## Human proteins preserved in archaeological dental calculus from the Caucasus and Eurasian steppes

Dental calculus is mineralized dental plaque that builds up on teeth during life and can trap proteins from saliva, gum fluid, oral bacteria and food for thousands of years. This material was scraped from the teeth of people buried between the Neolithic and Greco-Roman periods in the Pontic-Caspian steppe, the South Caucasus and nearby regions. It was used to look for milk proteins as evidence of dairying. This page covers only the human proteins recovered.

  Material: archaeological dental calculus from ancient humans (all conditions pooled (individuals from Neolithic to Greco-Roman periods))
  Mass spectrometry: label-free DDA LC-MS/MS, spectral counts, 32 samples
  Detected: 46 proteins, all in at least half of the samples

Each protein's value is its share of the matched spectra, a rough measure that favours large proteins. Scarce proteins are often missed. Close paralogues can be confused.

1. Albumin (ALB) [15%]
2. Antithrombin-III (SERPINC1) [10%]
3. Alpha-1-antitrypsin (SERPINA1) [7.2%, seen in 31 of 32]
4. Myeloperoxidase (MPO) [6.5%, seen in 31 of 32]
5. Neutrophil defensin 3 (DEFA3) [4.3%, seen in 30 of 32]
6. Alpha-1-antichymotrypsin (SERPINA3) [3.7%]
7. Protein S100-A9 (S100A9) [3.4%, seen in 29 of 32]
8. Protein S100-A8 (S100A8) [3.2%, seen in 30 of 32]
9. Complement C3 (C3) [2.7%, seen in 29 of 32]
10. Lactotransferrin (LTF) [2%, seen in 27 of 32]
11. Prolactin-inducible protein (PIP) [1.5%, seen in 27 of 32]
12. Cathepsin G (CTSG) [1.3%, seen in 26 of 32]
13. Resistin (RETN) [1.1%, seen in 27 of 32]
14. Leukocyte elastase inhibitor (SERPINB1) [1.1%, seen in 24 of 32]
15. Peptidoglycan recognition protein 1 (PGLYRP1) [1%, seen in 26 of 32]
16. Lysozyme C (LYZ) [0.98%, seen in 24 of 32]
17. Plasma protease C1 inhibitor (SERPING1) [0.92%, seen in 24 of 32]
18. Collagen alpha-2(I) chain (COL1A2) [0.88%, seen in 24 of 32]
19. Neutrophil elastase (ELANE) [0.86%, seen in 27 of 32]
20. Myeloblastin (PRTN3) [0.81%, seen in 25 of 32]
21. Immunoglobulin gamma-1 heavy chain (P0DOX5) [0.76%, seen in 26 of 32]
22. Collagen alpha-1(I) chain (COL1A1) [0.76%, seen in 25 of 32]
23. Azurocidin (AZU1) [0.65%, seen in 25 of 32]
24. Bactericidal permeability-increasing protein (BPI) [0.64%, seen in 24 of 32]
25. Serpin B3 (SERPINB3) [0.58%, seen in 23 of 32]
26. Lipocalin-1 (LCN1) [0.5%, seen in 23 of 32]
27. Alpha-amylase 1A (AMY1A) [0.45%, seen in 19 of 32]
28. Prosaposin (PSAP) [0.37%, seen in 24 of 32]
29. Alpha-1-acid glycoprotein 1 (ORM1) [0.35%, seen in 22 of 32]
30. Plastin-2 (LCP1) [0.35%, seen in 20 of 32]
31. Antileukoproteinase (SLPI) [0.34%, seen in 21 of 32]
32. Elongation factor Tu, mitochondrial (TUFM) [0.32%, seen in 24 of 32]
33. Serum amyloid P-component (APCS) [0.31%, seen in 20 of 32]
34. Immunoglobulin kappa light chain (P0DOX7) [0.3%, seen in 20 of 32]
35. Ceruloplasmin (CP) [0.29%, seen in 16 of 32]
36. ATP synthase F(1) complex subunit beta, mitochondrial (ATP5F1B) [0.27%, seen in 19 of 32]
37. Serpin B6 (SERPINB6) [0.27%, seen in 20 of 32]
38. Vitronectin (VTN) [0.25%, seen in 18 of 32]
39. Protein S100-A12 (S100A12) [0.25%, seen in 17 of 32]
40. Parkinson disease protein 7 (PARK7) [0.23%, seen in 19 of 32]
41. Pancreatic adenocarcinoma up-regulated factor (ZG16B) [0.23%, seen in 16 of 32]
42. Matrix metalloproteinase-9 (MMP9) [0.23%, seen in 18 of 32]
43. Serpin B10 (SERPINB10) [0.22%, seen in 16 of 32]
44. Immunoglobulin lambda-1 light chain (P0DOX8) [0.2%, seen in 17 of 32]
45. Glyceraldehyde-3-phosphate dehydrogenase (GAPDH) [0.19%, seen in 17 of 32]
46. Zinc-alpha-2-glycoprotein (AZGP1) [0.18%, seen in 16 of 32]

Many of the leading proteins are plasma proteins such as albumin, antithrombin-III and alpha-1-antitrypsin, alongside neutrophil granule proteins including myeloperoxidase, defensin 3, cathepsin G, elastase, myeloblastin and azurocidin. This mix is consistent with gingival crevicular fluid and inflammation at the gum line. Salivary proteins such as prolactin-inducible protein, lysozyme, amylase and lactotransferrin are also present. Values are each protein's share of the human spectral counts, not absolute amounts. The proteins are ancient and degraded, so their relative amounts reflect preservation as well as their original abundance.